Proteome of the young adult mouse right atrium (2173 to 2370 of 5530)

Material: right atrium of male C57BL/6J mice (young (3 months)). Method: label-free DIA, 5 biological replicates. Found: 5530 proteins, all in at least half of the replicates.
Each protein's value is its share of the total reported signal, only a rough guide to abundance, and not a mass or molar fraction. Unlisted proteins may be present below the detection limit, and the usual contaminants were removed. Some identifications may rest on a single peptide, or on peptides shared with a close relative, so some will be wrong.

| symbol | description | amount (ppm) |
| --- | --- | --- |
| Hsd17b12 | Very-long-chain 3-oxoacyl-CoA reductase | 21 |
| Cast | Calpastatin | 21 |
| Lyrm7 | Complex III assembly factor LYRM7 | 21 |
| Esam | Endothelial cell-selective adhesion molecule | 21 |
| Map1lc3b | Microtubule-associated protein 1 light chain 3 beta | 21 |
| Drg1 | Developmentally-regulated GTP-binding protein 1 | 21 |
| Mmrn2 | Multimerin-2 | 21 |
| Phgdh | D-3-phosphoglycerate dehydrogenase | 21 |
| Atp4a | Potassium-transporting ATPase alpha chain 1 | 21 |
| Phkb | Phosphorylase b kinase regulatory subunit beta | 21 |
| Ggct | Gamma-glutamylcyclotransferase | 21 |
| Cyb5b | Cytochrome b5 type B | 21 |
| Lima1 | LIM domain and actin-binding protein 1 | 21 |
| Snrnp70 | U1 small nuclear ribonucleoprotein 70 kDa | 21 |
| Hectd1 | E3 ubiquitin-protein ligase HECTD1 | 21 |
| Abcd1 | ATP-binding cassette sub-family D member 1 | 21 |
| Aebp1 | Adipocyte enhancer-binding protein 1 | 21 |
| Ncam1 | Neural cell adhesion molecule 1 | 21 |
| Plgrkt | Plasminogen receptor (KT) | 21 |
| Arhgap17 | Rho GTPase-activating protein 17 | 21 |
| Rmnd1 | Required for meiotic nuclear division protein 1 homolog | 21 |
| Ndufaf5 | Arginine-hydroxylase NDUFAF5, mitochondrial | 21 |
| Sdf2l1 | Stromal cell-derived factor 2-like protein 1 | 21 |
| Naa50 | N-alpha-acetyltransferase 50 | 21 |
| Gapvd1 | GTPase-activating protein and VPS9 domain-containing protein 1 | 21 |
| Ncstn | Nicastrin | 21 |
| Camk1 | Calcium/calmodulin-dependent protein kinase type 1 | 21 |
| D17h6s53e | Uncharacterized protein C6orf47 homolog | 21 |
| Afg3l1 | Mitochondrial inner membrane m-AAA protease component AFG3L1 | 21 |
| Edc4 | Enhancer of mRNA-decapping protein 4 | 21 |
| Pdk4 | [Pyruvate dehydrogenase (acetyl-transferring)] kinase isozyme 4, mitochondrial | 21 |
| P01631 | Ig kappa chain V-II region 26-10 | 21 |
| Znf207 | BUB3-interacting and GLEBS motif-containing protein ZNF207 | 21 |
| Nop10 | H/ACA ribonucleoprotein complex subunit 3 | 21 |
| Sf3b3 | Splicing factor 3B subunit 3 | 21 |
| Gsk3a | Glycogen synthase kinase-3 alpha | 21 |
| Ssr4 | Translocon-associated protein subunit delta | 21 |
| Fgf12 | Fibroblast growth factor 12 | 20 |
| Rpl35a | Large ribosomal subunit protein eL33 | 20 |
| Arhgef12 | Rho guanine nucleotide exchange factor 12 | 20 |
| Mri1 | Methylthioribose-1-phosphate isomerase | 20 |
| Acin1 | Apoptotic chromatin condensation inducer in the nucleus | 20 |
| Gstp1/Gstp2 | Glutathione S-transferase P 1 | 20 |
| Maip1 | m-AAA protease-interacting protein 1, mitochondrial | 20 |
| Btf3 | Transcription factor BTF3 | 20 |
| Sephs2 | Selenide, water dikinase 2 | 20 |
| Ufc1 | Ubiquitin-fold modifier-conjugating enzyme 1 | 20 |
| Phkg1 | Phosphorylase b kinase gamma catalytic chain, skeletal muscle/heart isoform | 20 |
| Cab39l | Calcium-binding protein 39-like | 20 |
| Xirp2 | Xin actin-binding repeat-containing protein 2 | 20 |
| Tbcc | Tubulin-specific chaperone C | 20 |
| Wasl | Actin nucleation-promoting factor WASL | 20 |
| Psmd9 | 26S proteasome non-ATPase regulatory subunit 9 | 20 |
| Kcnj3 | G protein-activated inward rectifier potassium channel 1 | 20 |
| Fis1 | Mitochondrial fission 1 protein | 20 |
| Osbpl2 | Oxysterol-binding protein-related protein 2 | 20 |
| Cyrib | CYFIP-related Rac1 interactor B | 20 |
| Rab11fip5 | Rab11 family-interacting protein 5 | 20 |
| Ap3d1 | AP-3 complex subunit delta-1 | 20 |
| Lmf1 | Lipase maturation factor 1 | 20 |
| Galk2 | N-acetylgalactosamine kinase | 20 |
| Ppp6c | Serine/threonine-protein phosphatase 6 catalytic subunit | 20 |
| Spryd7 | SPRY domain-containing protein 7 | 20 |
| Edf1 | Endothelial differentiation-related factor 1 | 20 |
| Git2 | ARF GTPase-activating protein GIT2 | 20 |
| Sars2 | Serine--tRNA ligase, mitochondrial | 20 |
| Jam2 | Junctional adhesion molecule B | 20 |
| Atp6v0d1 | V-type proton ATPase subunit d 1 | 20 |
| Rbm39 | RNA-binding protein 39 | 20 |
| Fn3krp | Ketosamine-3-kinase | 20 |
| Col11a1 | Collagen alpha-1(XI) chain | 20 |
| Znf512 | Zinc finger protein 512 | 20 |
| Arhgap18 | Rho GTPase-activating protein 18 | 20 |
| Usp28 | Ubiquitin carboxyl-terminal hydrolase 28 | 20 |
| Dab2 | Disabled homolog 2 | 20 |
| Serping1 | Plasma protease C1 inhibitor | 20 |
| Pex11b | Peroxisomal membrane protein 11B | 20 |
| Coq3 | Ubiquinone biosynthesis O-methyltransferase, mitochondrial | 20 |
| Ndrg1 | Protein NDRG1 | 20 |
| Psmg1 | Proteasome assembly chaperone 1 | 20 |
| Lypla1 | Acyl-protein thioesterase 1 | 20 |
| Ero1a | ERO1-like protein alpha | 19 |
| Mrpl12 | Large ribosomal subunit protein bL12m | 19 |
| Ufl1 | E3 UFM1-protein ligase 1 | 19 |
| Txndc9 | Thioredoxin domain-containing protein 9 | 19 |
| Actr1a | Alpha-centractin | 19 |
| Tbc1d4 | TBC1 domain family member 4 | 19 |
| Snx18 | Sorting nexin-18 | 19 |
| Dst | Dystonin | 19 |
| Cacna2d2 | Voltage-dependent calcium channel subunit alpha-2/delta-2 | 19 |
| Cd47 | Leukocyte surface antigen CD47 | 19 |
| Rab4b | Ras-related protein Rab-4B | 19 |
| Mbl1 | Mannose-binding protein A | 19 |
| Syn1 | Synapsin-1 | 19 |
| Gnb3 | Guanine nucleotide-binding protein G(I)/G(S)/G(T) subunit beta-3 | 19 |
| Akap12 | A-kinase anchor protein 12 | 19 |
| Atp6v1c1 | V-type proton ATPase subunit C 1 | 19 |
| Supt4h1a/Supt4h1b | Transcription elongation factor SPT4-A | 19 |
| Ddx46 | Probable ATP-dependent RNA helicase DDX46 | 19 |
| Appl2 | DCC-interacting protein 13-beta | 19 |
| Trmt5 | tRNA (guanine(37)-N(1))-methyltransferase | 19 |
| Q6PIU9 | Uncharacterized protein FLJ45252 homolog | 19 |
| Tmem167a | Protein kish-A | 19 |
| Colgalt1 | Procollagen galactosyltransferase 1 | 19 |
| Exoc7 | Exocyst complex component 7 | 19 |
| Wls | Protein wntless homolog | 19 |
| Tnpo1 | Transportin-1 | 19 |
| Dnajc3 | DnaJ homolog subfamily C member 3 | 19 |
| Kank3 | KN motif and ankyrin repeat domain-containing protein 3 | 19 |
| Nup93 | Nuclear pore complex protein Nup93 | 19 |
| Psmc3 | 26S proteasome regulatory subunit 6A | 19 |
| Trmu | Mitochondrial tRNA-specific 2-thiouridylase 1 | 19 |
| Slc6a2 | Sodium-dependent noradrenaline transporter | 19 |
| Spon1 | Spondin-1 | 19 |
| Abraxas2 | BRISC complex subunit Abraxas 2 | 19 |
| Fbxo22 | F-box only protein 22 | 19 |
| Dpm1 | Dolichol-phosphate mannosyltransferase subunit 1 | 19 |
| Itgb3 | Integrin beta-3 | 19 |
| Rcc2 | Protein RCC2 | 19 |
| Pdk3 | [Pyruvate dehydrogenase (acetyl-transferring)] kinase isozyme 3, mitochondrial | 19 |
| Bola1 | BolA-like protein 1 | 19 |
| Tm9sf4 | Transmembrane 9 superfamily member 4 | 19 |
| Ptcd3 | Small ribosomal subunit protein mS39 | 19 |
| Rabggtb | Geranylgeranyl transferase type-2 subunit beta | 19 |
| Tsnax | Translin-associated protein X | 19 |
| Mtarc2 | Mitochondrial amidoxime reducing component 2 | 19 |
| Gda | Guanine deaminase | 19 |
| Hsd11b1 | 11-beta-hydroxysteroid dehydrogenase 1 | 19 |
| Pigk | GPI-anchor transamidase | 19 |
| Tmed2 | Transmembrane emp24 domain-containing protein 2 | 19 |
| Pofut1 | GDP-fucose protein O-fucosyltransferase 1 | 19 |
| Ssrp1 | FACT complex subunit SSRP1 | 19 |
| Hsdl1 | Inactive hydroxysteroid dehydrogenase-like protein 1 | 19 |
| Actr10 | Actin-related protein 10 | 19 |
| Itga5 | Integrin alpha-5 | 19 |
| Rnase4 | Ribonuclease 4 | 19 |
| Hook3 | Protein Hook homolog 3 | 19 |
| Pip4k2a | Phosphatidylinositol 5-phosphate 4-kinase type-2 alpha | 19 |
| P18524 | Ig heavy chain V region RF | 19 |
| Nrm | Nurim | 19 |
| Tmem201 | Transmembrane protein 201 | 19 |
| Cd2ap | CD2-associated protein | 19 |
| Sirt2 | NAD-dependent protein deacetylase sirtuin-2 | 19 |
| Rpl23a | Large ribosomal subunit protein uL23 | 19 |
| Rnf114 | E3 ubiquitin-protein ligase RNF114 | 19 |
| Tmem88 | Transmembrane protein 88 | 19 |
| Ifi205a | Interferon-activable protein 205-A | 19 |
| Naprt | Nicotinate phosphoribosyltransferase | 19 |
| Mff | Mitochondrial fission factor | 19 |
| Tcof1 | Treacle protein | 19 |
| Cops4 | COP9 signalosome complex subunit 4 | 18 |
| Epdr1 | Mammalian ependymin-related protein 1 | 18 |
| Clu | Clusterin | 18 |
| Nek9 | Serine/threonine-protein kinase Nek9 | 18 |
| Aldh3a1 | Aldehyde dehydrogenase, dimeric NADP-preferring | 18 |
| Ppp5c | Serine/threonine-protein phosphatase 5 | 18 |
| Dsc2 | Desmocollin-2 | 18 |
| Paqr9 | Membrane progesterone receptor epsilon | 18 |
| Cd300lg | CMRF35-like molecule 9 | 18 |
| Ube2k | Ubiquitin-conjugating enzyme E2 K | 18 |
| Tcea1 | Transcription elongation factor A protein 1 | 18 |
| Itga1 | Integrin alpha-1 | 18 |
| Rock1 | Rho-associated protein kinase 1 | 18 |
| Dbnl | Drebrin-like protein | 18 |
| Igf2r | Cation-independent mannose-6-phosphate receptor | 18 |
| Agfg1 | Arf-GAP domain and FG repeat-containing protein 1 | 18 |
| Rmdn3 | Regulator of microtubule dynamics protein 3 | 18 |
| Hnrnpll | Heterogeneous nuclear ribonucleoprotein L-like | 18 |
| Jakmip3 | Janus kinase and microtubule-interacting protein 3 | 18 |
| Guk1 | Guanylate kinase | 18 |
| Alkbh3 | Alpha-ketoglutarate-dependent dioxygenase alkB homolog 3 | 18 |
| Arfip1 | Arfaptin-1 | 18 |
| Uqcc2 | Ubiquinol-cytochrome c reductase complex assembly factor 2 | 18 |
| Erc1 | ELKS/Rab6-interacting/CAST family member 1 | 18 |
| Mpst | 3-mercaptopyruvate sulfurtransferase | 18 |
| Ndufab1 | Acyl carrier protein, mitochondrial | 18 |
| Tspan6 | Tetraspanin-6 | 18 |
| Tiprl | TIP41-like protein | 18 |
| Prrc2c | Protein PRRC2C | 18 |
| Parp1 | Poly [ADP-ribose] polymerase 1 | 18 |
| Otud6b | Deubiquitinase OTUD6B | 18 |
| Dctn5 | Dynactin subunit 5 | 18 |
| Hdhd3 | Haloacid dehalogenase-like hydrolase domain-containing protein 3 | 18 |
| Atox1 | Copper transport protein ATOX1 | 18 |
| Mtnd5 | NADH-ubiquinone oxidoreductase chain 5 | 18 |
| Klkb1 | Plasma kallikrein | 18 |
| Prpsap2 | Phosphoribosyl pyrophosphate synthase-associated protein 2 | 18 |
| Rps5 | Small ribosomal subunit protein uS7 | 18 |
| Sri | Sorcin | 18 |
| Tmed1 | Transmembrane emp24 domain-containing protein 1 | 18 |
| Plod1 | Procollagen-lysine,2-oxoglutarate 5-dioxygenase 1 | 18 |
| Crip1 | Cysteine-rich protein 1 | 18 |
| Dnajb2 | DnaJ homolog subfamily B member 2 | 18 |
| Sds | L-serine dehydratase/L-threonine deaminase | 18 |
| Mapt | Microtubule-associated protein tau | 18 |
| Mink1 | Misshapen-like kinase 1 | 18 |
| H3-5/H3-3a | Histone H3.3C | 18 |
| Tstd3 | Thiosulfate sulfurtransferase/rhodanese-like domain-containing protein 3 | 18 |